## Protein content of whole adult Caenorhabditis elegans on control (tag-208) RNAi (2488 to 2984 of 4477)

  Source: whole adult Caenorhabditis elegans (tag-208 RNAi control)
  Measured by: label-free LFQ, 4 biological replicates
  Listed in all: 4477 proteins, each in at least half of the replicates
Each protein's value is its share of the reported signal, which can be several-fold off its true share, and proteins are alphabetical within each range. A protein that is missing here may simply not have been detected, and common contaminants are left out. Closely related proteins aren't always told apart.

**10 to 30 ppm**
Gene name	Protein
2O16	2O16
acdh-13	Acyl CoA DeHydrogenase
acl-2	Putative 1-acyl-sn-glycerol-3-phosphate acyltransferase acl-2
acox-3	Acyl-coenzyme A oxidase acox-3
acsd-1	2-amino-3-carboxymuconate-6-semialdehyde decarboxylase
agef-1	Arf-1 Guanine nucleotide Exchange Factor homolog
akt-1	Serine/threonine-protein kinase akt-1
alg-1	Protein argonaute
aly-2	Ref/ALY RNA export adaptor family
amt-4	Ammonium transporter
anat-1	AANAT (Arylalkylamine N-AcetylTransferase) homolog
apm-1	AdaPtin, Mu/medium chain (Clathrin associated complex)
arl-8	ADP-ribosylation factor-like protein 8B
asfl-1	Probable histone chaperone asf-1-like protein
asns-2	Asparagine synthetase
atg-18	Autophagy-related protein 18
atg-4.1	Cysteine protease atg-4.1
atg-5	Autophagy-related protein 5
B0205.10	Uncharacterized protein
B0205.12	YtxH domain-containing protein
B0228.7	S-methyl-5'-thioadenosine phosphorylase
B0280.9	U3 small nucleolar RNA-associated protein 18 homolog
B0379.1	Uncharacterized protein
B0379.7	Uncharacterized protein
B0464.6	Uncharacterized protein B0464.6
B0513.4	Transposase
B0564.2	Fe2OG dioxygenase domain-containing protein
bca-2	Carbonic anhydrase
BE0003N10.1	polyribonucleotide nucleotidyltransferase
bmk-1	Kinesin-like protein
brap-2	BRCA1-associated protein homolog 2
btf-1	BTAF (TBP-associated factor) homolog
bud-13	BUD13 homolog
C01F1.1	Transcription initiation factor IIF subunit alpha
C01G10.7	Citramalyl-CoA lyase, mitochondrial
C05C12.5	Phosphoprotein
C05C8.7	mannose-6-phosphate isomerase
C05D2.8	DUF3598 domain-containing protein
C05D9.3	Uncharacterized integrin beta-like protein C05D9.3
C06E1.9	Uncharacterized protein C06E1.9
C08F8.3	Uncharacterized protein
C11H1.9	CRAL-TRIO domain-containing protein
C16A3.6	Protein MAK16 homolog
C16C10.2	Probable U3 small nucleolar RNA-associated protein 11
C17F3.1	Lipoprotein
C17G1.2	Uncharacterized protein
C26F1.3	Uncharacterized protein C26F1.3
C27F2.4	Methyltransferase BUD23
C30H6.8	protein-disulfide reductase
C33F10.14	Protein HTATIP2
C44B7.11	Putative endoplasmic reticulum metallopeptidase 1-B
C44E4.5	NudC domain-containing protein 1
C46C2.2	Major facilitator superfamily (MFS) profile domain-containing protein
C50F4.16	Uridine diphosphate glucose pyrophosphatase NUDT14
C50F4.6	Cold-shock protein
C52A10.1	Carboxylic ester hydrolase
cab-1	Protein cab-1
catp-8	Probable manganese-transporting ATPase catp-8
ccdc-55	Nuclear speckle splicing regulatory protein 1 homolog
ccf-1	CCR4-NOT transcription complex subunit 7
cdc-26	Anaphase-promoting complex subunit CDC26
ced-5	CED-5
cee-1	Conserved Edge Expressed protein
CELE_D2030.3	Fanconi anemia group I protein
CELE_D2092.4	Thioredoxin domain-containing protein
CELE_E01A2.5	Diphthine--ammonia ligase
CELE_E04F6.4	PLD phosphodiesterase domain-containing protein
CELE_F01G4.4	CNH domain-containing protein
CELE_F02E9.10	WD_REPEATS_REGION domain-containing protein
CELE_F09E5.7	PI31_Prot_N domain-containing protein
CELE_F10C1.9	LZ_Tnp_IS66 domain-containing protein
CELE_F10E7.5	Ribosome assembly factor mrt4
CELE_F12F6.1	BEN domain-containing protein
CELE_F13B9.1	Protein transport protein sec16
CELE_F13C5.2	Bromo domain-containing protein
CELE_F13H8.2	Small-subunit processome Utp12 domain-containing protein
CELE_F14H3.6	Non-structural maintenance of chromosomes element 4
CELE_F15E6.6	Xanthine dehydrogenase
CELE_F18A1.7	Chondroitin proteoglycan 4 domain-containing protein
CELE_F19F10.3	DUF4440 domain-containing protein
CELE_F21C10.10	3-hydroxyacyl-CoA dehydrogenase NAD binding domain-containing protein
CELE_F25H8.1	tRNA (guanine(9)-N(1))-methyltransferase
CELE_F28C6.8	Phosphatidylglycerophosphatase and protein-tyrosine phosphatase 1
CELE_F31D4.2	Sugar phosphate phosphatase
CELE_F32A5.8	DeHydrogenases, Short chain
CELE_F32D1.7	Protein lilliputian
CELE_F35F10.5	DUF19 domain-containing protein
CELE_F39B2.3	15-oxoprostaglandin 13-reductase
CELE_F40F12.7	histone acetyltransferase
CELE_F42A10.6	MD-2-related lipid-recognition domain-containing protein
CELE_F46G10.1	BTB domain-containing protein
CELE_F48E8.2	E2F-associated phosphoprotein
CELE_F52C12.6	non-specific serine/threonine protein kinase
CELE_F53H1.1	RNA helicase
CELE_F53H1.4	PHD-type domain-containing protein
CELE_F54D11.4	Uncharacterized protein
CELE_F54D5.4	DUF19 domain-containing protein
CELE_F54D8.6	C2H2-type domain-containing protein
CELE_F55A11.6	GST C-terminal domain-containing protein
CELE_F55D12.2	CRAL-TRIO domain-containing protein
CELE_F55G11.4	CUB-like domain-containing protein
CELE_F56D3.1	Apple domain-containing protein
CELE_F57C2.4	Toxin
CELE_H14E04.2	Winged helix-turn-helix domain-containing protein
CELE_H43I07.3	dolichyl-phosphate beta-glucosyltransferase
CELE_K01A11.2	protein-histidine N-methyltransferase
CELE_K01A2.5	AB hydrolase-1 domain-containing protein
CELE_K02F2.5	Conserved secreted protein
CELE_K05C4.5	WD_REPEATS_REGION domain-containing protein
CELE_K08E4.6	GOLD domain-containing protein
CELE_K08F4.3	Translocon-associated protein subunit beta
CELE_LLC1.2	DUF19 domain-containing protein
CELE_M03F8.3	Pre-mRNA-splicing factor Syf1/CRNKL1-like C-terminal HAT-repeats domain-containing protein
CELE_M106.3	Prostaglandin reductase 2
CELE_M106.7	DNA-directed RNA polymerase III subunit RPC9
CELE_M4.1	FHA domain-containing protein
CELE_R02F2.7	Myb-binding protein 1A-like protein
CELE_R04B5.5	Sorbitol dehydrogenase
CELE_R09H10.5	EGF-like domain-containing protein
CELE_R166.2	Cleft lip and palate transmembrane protein 1 homolog
CELE_R186.3	ADP-ribosylation factor-related protein 1
CELE_R53.5	Peroxiredoxin-like 2A
CELE_T01D3.6	IgGFc-binding protein-like
CELE_T02H6.1	WD_REPEATS_REGION domain-containing protein
CELE_T04A11.1	Phenazine biosynthesis-like domain-containing protein
CELE_T05B9.1	Nuclear receptor domain-containing protein
CELE_T05F1.2	F-box associated domain-containing protein
CELE_T06E6.1	WD repeat-containing protein 74
CELE_T09B4.5	Uncharacterized protein
CELE_T13H5.8	Lipid scramblase CLPTM1L
CELE_T19B4.5	Uncharacterized protein
CELE_T20D3.6	HIG1 domain-containing protein
CELE_T20F5.6	RING-type domain-containing protein
CELE_T20G5.9	Partner of Y14 and mago
CELE_T22H9.1	rRNA biogenesis protein RRP36
CELE_T23G11.4	Hepatocellular carcinoma-associated antigen 59
CELE_T23H2.3	Transcription termination factor 2
CELE_T24G10.2	DM2 domain-containing protein
CELE_T25G3.1	DUF4604 domain-containing protein
CELE_T28H10.3	legumain
CELE_VC5.2	Laminin EGF-like domain-containing protein
CELE_W02H5.8	Triokinase/FMN cyclase
CELE_W07G4.3	Protein kinase domain-containing protein
CELE_W09D10.4	Protein phosphatase
CELE_Y104H12D.3	sphinganine-1-phosphate aldolase
CELE_Y111B2A.12	WD_REPEATS_REGION domain-containing protein
CELE_Y111B2A.3	Helicase sen1
CELE_Y17G7B.3	hydroxyacylglutathione hydrolase
CELE_Y37A1B.17	SH3 domain-containing GRB2-like protein
CELE_Y37E11AM.3	3-dehydrosphinganine reductase
CELE_Y39A3CL.4	TLDc domain-containing protein
CELE_Y39B6A.36	General transcription factor IIF subunit 2
CELE_Y39E4B.10	Uncharacterized protein
CELE_Y41E3.7	GOLD domain-containing protein
CELE_Y47G6A.18	Golgi phosphoprotein 3 homolog sauron
CELE_Y47G6A.19	Zinc carboxypeptidase A 1
CELE_Y47G6A.21	DeHydrogenases, Short chain
CELE_Y47G6A.9	DNA-directed RNA polymerase III subunit
CELE_Y50D7A.10	ADF-H domain-containing protein
CELE_Y51H7C.7	Nuclear nucleic acid-binding protein C1D
CELE_Y53F4B.18	Amidase domain-containing protein
CELE_Y53F4B.23	Neuropeptide-Like Protein
CELE_Y54E10BR.3	RING-type E3 ubiquitin transferase
CELE_Y54E2A.4	Activating signal cointegrator 1 complex subunit 3
CELE_Y54G11A.2	Coiled-coil domain-containing protein 25
CELE_Y54G11A.3	RNA helicase
CELE_Y54G11A.9	FeS cluster biogenesis domain-containing protein
CELE_Y57A10A.13	3'-5' exonuclease domain-containing protein
CELE_Y58A7A.1	Copper transport protein
CELE_Y65B4A.8	Cytidyltransferase-like domain-containing protein
CELE_Y71H2AM.20	Serine/threonine-protein phosphatase 2A activator
CELE_Y82E9BR.16	Major facilitator superfamily (MFS) profile domain-containing protein
CELE_ZC443.1	NADP-dependent oxidoreductase domain-containing protein
CELE_ZC449.5	Proteoglycan 4
CELE_ZC449.8	Uncharacterized protein
CELE_ZK105.1	T20D4.11-like domain-containing protein
CELE_ZK228.3	YitH/HolE acetyltransferase (GNAT) domain-containing protein
CELE_ZK430.7	DDB1- and CUL4-associated factor 13
CELE_ZK484.3	Histone H1
CELE_ZK546.2	Disease resistance R13L4/SHOC-2-like LRR domain-containing protein
CELE_ZK742.4	NADH:flavin oxidoreductase/NADH oxidase N-terminal domain-containing protein
CELE_ZK792.5	Nucleolar protein 9
CELE_ZK813.3	FIP (Fungus-Induced Protein) Related
CELE_ZK858.7	tRNA (adenine(58)-N(1))-methyltransferase non-catalytic subunit TRM6
cgr-1	CRAL/TRIO and GOLD domain suppressor of activated Ras
cku-80	ATP-dependent DNA helicase II subunit 2
clec-150	C-type LECtin
clec-209	C-type LECtin
clec-47	C-type LECtin
clec-91	C-type lectin domain-containing protein 91
clh-1	Chloride channel protein
cmtr-1	Cap-specific mRNA (nucleoside-2'-O-)-methyltransferase 1
coa-4	Cytochrome Oxidase Assembly subunits
cogc-1	Conserved oligomeric Golgi complex subunit 1
cogc-5	Conserved Oligomeric Golgi (COG) Component
cogc-8	Conserved oligomeric Golgi complex subunit 8
col-149	COLlagen
col-175	COLlagen
col-19	Cuticle collagen 19
col-49	Cuticle collagen 49
comt-5	Catechol-O-MethylTransferase family
coq-1	COenzyme Q (Ubiquinone) biosynthesis
cox-17	Cytochrome OXidase assembly protein
cps-6	Endonuclease G, mitochondrial
cpsf-2	Probable cleavage and polyadenylation specificity factor subunit 2
cpt-1	Carnitine Palmitoyl Transferase
cst-1	Serine/threonine-protein kinase cst-1
ctg-2	CRAL/TRIO and GOLD domain containing
cyn-12	Peptidyl-prolyl cis-trans isomerase
cyn-16	CYclophyliN
dad-1	Dolichyl-diphosphooligosaccharide--protein glycosyltransferase subunit dad-1
daf-25	Dauer abnormal formation protein 25
dbr-1	Lariat debranching enzyme
dcn-1	Defective in cullin neddylation protein 1
dcp-66	Transcription factor dcp-66
dcr-1	Endoribonuclease dcr-1
ddl-3	Daf-16-Dependent Longevity (WT but not daf-16 lifespan increased)
ddo-2	D-aspartate oxidase 2
ddo-3	D-aspartate oxidase 3
ddx-23	DEAD boX helicase homolog
dhrs-4	Dehydrogenase/reductase SDR family member 4
dhs-11	DeHydrogenases, Short chain
dhs-18	DeHydrogenases, Short chain
dhs-22	DeHydrogenases, Short chain
dhs-30	DeHydrogenases, Short chain
dnj-21	Mitochondrial import inner membrane translocase subunit TIM14
dnj-9	DNaJ domain (Prokaryotic heat shock protein)
dod-18	Downstream Of DAF-16 (Regulated by DAF-16)
dpf-2	Dipeptidyl peptidase family member 2
efk-1	Eukaryotic elongation factor 2 kinase
efl-1	E2F-like (Mammalian transcription factor)
egg-6	Leucine-rich repeat-containing protein egg-6
egl-30	Guanine nucleotide-binding protein subunit alpha
ego-2	Enhancer of Glp-One (Glp-1)
ekl-6	RTP1_C1 domain-containing protein
elo-5	Long chain fatty acid elongase 5
elpc-2	ELongator complex Protein Component
emb-1	Anaphase-promoting complex subunit emb-1
emb-30	Abnormal embryogenesis protein 30
epg-3	Ectopic P granules protein 3
epg-7	Ectopic P Granules
era-1	Embryonic mRna (mRNA) Anterior
evl-14	Cnd1 domain-containing protein
exo-3	DNA-(apurinic or apyrimidinic site) lyase
exos-1	Exosome complex component CSL4 homolog
exos-2	Exosome complex component RRP4 homolog
exos-7	EXOSome (Multiexonuclease complex) component
F09E5.8	Pyridoxal phosphate homeostasis protein
F10C2.4	DNA polymerase delta catalytic subunit
F12F6.7	Probable DNA polymerase delta small subunit
F13B12.1	IWS1-like protein
F18A11.3	UPF0729 protein F18A11.3
F32A5.4	Uncharacterized protein F32A5.4
F44B9.8	Probable replication factor C subunit 5
F54F2.9	Uncharacterized protein F54F2.9
F59B2.3	N-acetylglucosamine-6-phosphate deacetylase
fahd-1	Oxaloacetate tautomerase fahd-1, mitochondrial
far-5	Fatty Acid/Retinol binding protein
fbxa-65	F-box A protein
fdps-1	Farnesyl DiPhosphate Synthetase
fecl-1	FErroChelatase-Like
flad-1	Probable FAD synthase
flap-1	FLi1-Associated Protein homolog
fnta-1	FarNesylTransferase, Alpha subunit
fntb-1	FarNesylTransferase, Beta subunit
frh-1	Frataxin, mitochondrial
gcp-2.1	Glutamate carboxypeptidase 2 homolog
gcy-28	Receptor-type guanylate cyclase gcy-28
gei-4	GEX Interacting protein
glna-1	GLutamiNAse
glod-4	Glyoxalase 1
gly-7	Probable N-acetylgalactosaminyltransferase 7
gpx-1	Glutathione peroxidase 1
gsp-4/gsp-3	Serine/threonine-protein phosphatase PP1-delta
gst-20	Glutathione S-Transferase
gtf-2H5	General transcription and DNA repair factor IIH subunit TFB5
haf-3	HAlF transporter (PGP related)
har-1	Hemiasterlin resistant protein 1
hat-1	Histone AcetylTransferase
heh-1	Putative protein heh-1
henn-1	Small RNA 2'-O-methyltransferase
him-10	Kinetochore protein Nuf2 homolog
him-3	High Incidence of Males (Increased X chromosome loss)
hint-3	HIstidiNe Triad nucleotide-binding protein
hlh-30	Helix-loop-helix protein 30
hmgs-1	Hydroxymethylglutaryl-CoA synthase
hmp-1	Alpha-catenin-like protein hmp-1
hmt-1	Heavy metal tolerance factor 1
hpo-35	PB1 domain-containing protein
hsp-16.1/hsp-16.2	Heat shock protein Hsp-16.1/Hsp-16.11
hsp-16.48/hsp-16.41	Heat shock protein Hsp-16.48/Hsp-16.49
hum-8	Heavy chain, Unconventional Myosin
hxk-1	Phosphotransferase
ifc-1	Intermediate filament protein ifc-1
imb-2	IMportin Beta family
inx-15	Innexin
ipp-5	Probable type I inositol 1,4,5-trisphosphate 5-phosphatase
itx-1	InTestinal NeureXin-like
kbp-3	Kinetochore-binding protein 3
kbp-4	KNL (Kinetochore null) Binding Protein
kdin-1	KiDINs220 (Vertebrate scaffold protein) homolog
klp-12	Kinesin-like protein klp-12
knl-1	Outer kinetochore KNL1 complex subunit knl-1
krr-1	KRR1 small subunit processome component
leo-1	RNA polymerase-associated protein LEO1
let-413	Protein Scribble homolog let-413
let-60	Ras protein let-60
lig-1	DNA ligase 1
lin-40	DIOX_N domain-containing protein
lpin-1	LiPIN (Mammalian lipodystrophy associated) homolog
lpl-1	LiPoate Ligase
lys-1	Lysozyme-like protein 1
lys-7	Lysozyme-like protein 7
M142.8	Protein-lysine N-methyltransferase M142.8
mak-2	MAP kinase-activated protein kinase mak-2
mans-2	Mannosyl-oligosaccharide 1,2-alpha-mannosidase mans-2
max-2	Serine/threonine-protein kinase max-2
mboa-6	Lysophospholipid acyltransferase 5
mca-1	Plasma membrane calcium-transporting ATPase mca-1
mdt-15	Mediator of RNA polymerase II transcription subunit 15
mec-7	Tubulin beta-1 chain
mek-1	Dual specificity mitogen-activated protein kinase kinase mek-1
mel-28	Protein mel-28
mex-6	Zinc finger protein mex-6
mff-2	Mitochondrial Fission Factor
mig-22	Chondroitin sulfate synthase mig-22
misc-1	Mitochondrial 2-oxoglutarate/malate carrier protein
moa-1	Modifier Of Apl-1 activity
mog-4	Probable pre-mRNA-splicing factor ATP-dependent RNA helicase mog-4
mogs-1	Mannosyl-oligosaccharide glucosidase
mrck-1	Serine/threonine-protein kinase mrck-1
mrp-7	Multidrug resistance protein mrp-7
mrpl-1	Mitochondrial Ribosomal Protein, Large
mrpl-10	Mitochondrial Ribosomal Protein, Large
mrpl-14	Mitochondrial Ribosomal Protein, Large
mrpl-15	Mitochondrial Ribosomal Protein, Large
mrpl-16	Mitochondrial Ribosomal Protein, Large
mrpl-19	Large ribosomal subunit protein bL19m
mrpl-46	Mitochondrial Ribosomal Protein, Large
mrpl-47	Mitochondrial Ribosomal Protein, Large
mrpl-53	Mitochondrial Ribosomal Protein, Large
mrps-10	Small ribosomal subunit protein uS10m
mrps-18b	Mitochondrial Ribosomal Protein, Small
mrps-23	Small ribosomal subunit protein mS23
msi-1	RNA-binding protein Musashi homolog 1
mtx-1	Metaxin-1 homolog
natc-1	N-alpha-AcetylTransferase C complex subunit
nath-10	RNA cytidine acetyltransferase
ncap-1	NeCAP (NECAP) endocytosis associated protein homolog
ncx-1	Na/Ca eXchangers
ncx-2	Na/Ca eXchangers
ndx-4	Bis(5'-nucleosyl)-tetraphosphatase [asymmetrical]
ndx-7	Putative nudix hydrolase 7
ndx-9	NAD-capped RNA hydrolase ndx-9
nhl-2	NHL (Ring finger b-box coiled coil) domain containing
nlp-24	Neuropeptide-Like Protein
nmrk-1	Molybdopterin synthase catalytic subunit
noah-1	NOmpA Homolog (Drosophila nompA: no mechanoreceptor potential A)
npp-24	Protein npp-24
nrf-5	Nose resistant to fluoxetine protein 5
ntl-4	NOT-Like (Yeast CCR4/NOT complex component)
nuaf-3	NADH:Ubiquinone oxidoreductase Assembly Factor
odr-4	Odorant response abnormal protein 4
ogt-1	UDP-N-acetylglucosamine--peptide N-acetylglucosaminyltransferase
par-1	Serine/threonine-protein kinase par-1
pat-6	Paralyzed arrest at two-fold protein 6
pbo-1	EF-hand domain-containing protein
pcp-5	Prolyl carboxy peptidase like protein 5
pdcd-2	PDCD (Mammalian ProgrammeD Cell Death protein) homolog
pdp-1	Pyruvate Dehydrogenase Phosphatase homolog
pes-8	Patterned Expression Site
pezo-1	Piezo-type mechanosensitive ion channel component 1
pfkb-1.2	6-phosphofructo-2-kinase/fructose-2,6-bisphosphatase
phat-4	PHAryngeal gland Toxin-related
phf-5	PHD finger-like domain-containing protein 5A
pho-14	Intestinal acid PHOsphatase
pkc-2	Protein kinase C-like 2
plrg-1	PLeiotropic ReGulator (Vertebrate) homolog
pmk-1	Mitogen-activated protein kinase pmk-1
pmp-1	Peroxisomal Membrane Protein related
pmp-2	Peroxisomal Membrane Protein related
png-1	Peptide-N(4)-(N-acetyl-beta-glucosaminyl)asparagine amidase
pola-1	DNA polymerase
ppfr-1	Serine/threonine-protein phosphatase 4 regulatory subunit 1
ppfr-2	Protein Phosphatase Four Regulatory subunit
ppk-2	PIP Kinase
pqn-31	Prion-like-(Q/N-rich)-domain-bearing protein
pqn-53	Prion-like-(Q/N-rich)-domain-bearing protein
prmt-6	PRotein arginine MethylTransferase
prp-3	Yeast PRP (Splicing factor) related
prp-31	Yeast PRP (Splicing factor) related
prx-14	PeRoXisome assembly factor
psf-2	Probable DNA replication complex GINS protein PSF2
ptc-1	Protein patched homolog 1
pus-1	tRNA pseudouridine synthase
pxn-1	Peroxidasin homolog pxn-1
pycr-4	Putative pyrroline-5-carboxylate reductase 4
R10E11.5	Uncharacterized protein R10E11.5
R144.12	Uncharacterized protein R144.12
R74.7	Putative tRNA (cytidine(32)/guanosine(34)-2'-O)-methyltransferase
rae-1	mRNA export factor rae-1
raga-1	RAs-related GTP-binding protein A
rbm-22	RNA Binding Motif protein homolog
rbm-28	RNA Binding Motif protein homolog
rbm-39	RNA Binding Motif protein homolog
rha-2	Putative ATP-dependent RNA helicase rha-2
ric-4	Synaptosomal-associated protein
ric-8	Chaperone ric-8
riok-2	Serine/threonine-protein kinase RIO2
rmd-3	Regulator of Microtubule Dynamics
rnh-1.0	ribonuclease H
rnp-6	Poly(U)-binding-splicing factor rnp-6
rnp-8	RNP (RRM RNA binding domain) containing
rpb-3	RNA Polymerase II (B) subunit
rpb-5	DNA-directed RNA polymerases I, II, and III subunit RPABC1
rpoa-49	RNA POlymerase I (A) subunit
rrp-1	Ribosomal RNA processing protein 1 homolog
sacy-1	Suppressor of ACY-4 sterility
sars-2	Seryl Amino-acyl tRNA Synthetase
sbt-1	Seven B Two (Mammalian 7BT prohormone convertase chaperone) homolog
scm-1	Secretory carrier-associated membrane protein
sec-61.G	Protein transport protein Sec61 subunit gamma
sek-1	Dual specificity mitogen-activated protein kinase kinase sek-1
set-18	Histone-lysine N-methyltransferase set-18
set-9	Histone-lysine N-methyltransferase set-9
sgk-1	Serine/threonine-protein kinase sgk-1
skr-14	SKp1 Related (Ubiquitin ligase complex component)
sluh-7	Pre-mRNA-splicing factor SLU7
smc-5	Structural maintenance of chromosomes protein 5
smg-8	Nonsense-mediated mRNA decay factor SMG8
smk-1	SMEK (Dictyostelium Suppressor of MEK null) homolog
smrd-1	SWI/SNF-related matrix-associated actin-dependent regulator of chromatin subfamily A containing DEAD/H box 1 homolog
snu-23	Putative zinc finger matrin-type protein snu-23
soc-2	Leucine-rich repeat protein soc-2
spk-1	Serine/threonine-protein kinase spk-1
spp-13	SaPosin-like Protein family
sptl-2	Serine palmitoyltransferase 2
srr-4	Serpentine Receptor, class R
ssl-1	Helicase ssl-1
ssq-1	Sperm-Specific family, class Q
stam-1	Signal transducing adapter molecule 1
stc-1	STCH (Truncated HSP) family
sut-2	Zinc finger CCCH domain-containing protein 14
swsn-2.2	SWI/SNF chromatin-remodeling accessory subunit 2
syx-5	Putative syntaxin-5
T01D1.4	Probable inactive acireductone dioxygenase 1
T09B9.4	Uncharacterized protein T09B9.4
T16G12.1	Putative aminopeptidase-2
T20B12.3	Uncharacterized protein T20B12.3
tag-335	Mannose-1-phosphate guanylyltransferase catalytic subunit beta
tgn-38	Trans-Golgi Network protein homolog
tgt-2	Queuine tRNA-ribosyltransferase accessory subunit 2
tns-1	Tensin homolog
tnt-3	TropoNin T
top-1	DNA topoisomerase 1
tpst-1	Protein-tyrosine sulfotransferase A
tsp-8	Tetraspanin
tsr-1	Transporter of SR proteins
ttb-1	Transcription initiation factor IIB
ttc-37	TeTratriCopeptide repeat domain protein related
ttr-32	TransThyretin-Related family domain
ttr-44	TransThyretin-Related family domain
ttr-59	TransThyretin-Related family domain
tut-1	Cytoplasmic tRNA 2-thiolation protein 1
tyms-1	Thymidylate synthase
tyr-4	TYRosinase
ubr-4	UBR E3 ubiquitin ligase homolog
ucr-11	Ubiquinol-Cytochrome c oxidoReductase complex
ufc-1	Ubiquitin-fold modifier-conjugating enzyme 1
ufd-1	Ubiquitin fusion degradation protein 1 homolog
ugt-13	UDP-GlucuronosylTransferase
ugt-19	UDP-GlucuronosylTransferase
ugt-49	UDP-glucuronosyltransferase
ula-1	NEDD8-activating enzyme E1 regulatory subunit
unc-16	JNK-interacting protein
unc-25	Glutamic acid decarboxylase
unc-64	Syntaxin-1A homolog
unc-94	Tropomodulin
unc-96	CRE-UNC-96 protein
unc-98	Zinc finger protein unc-98
uri-1	URI (Unconventional prefoldin RPB5 Interactor) homolog
urm-1	Ubiquitin-related modifier 1 homolog
valv-1	Cysteine-rich protein 1
vha-1	V-type proton ATPase 16 kDa proteolipid subunit c 1
vha-7	V-type proton ATPase 116 kDa subunit a 4
vps-25	Related to yeast Vacuolar Protein Sorting factor
vps-29	Vacuolar protein sorting-associated protein 29
wdfy-2	WD repeat and FYVE domain-containing protein 2
wdr-46	WD repeat-containing protein 46
wve-1	WAVE (Actin cytoskeleton modulator) homolog
xpo-3	EXPOrtin (Nuclear export receptor)
Y71F9B.2	Phosphatidate cytidylyltransferase, mitochondrial
ykt-6	YKT6 (Yeast v-SNARE) homolog
ZK512.4	Signal recognition particle 9 kDa protein
ZK632.2	Uncharacterized protein ZK632.2
ZK669.3	GILT-like protein ZK669.3
ZK795.3	Brix domain-containing protein ZK795.3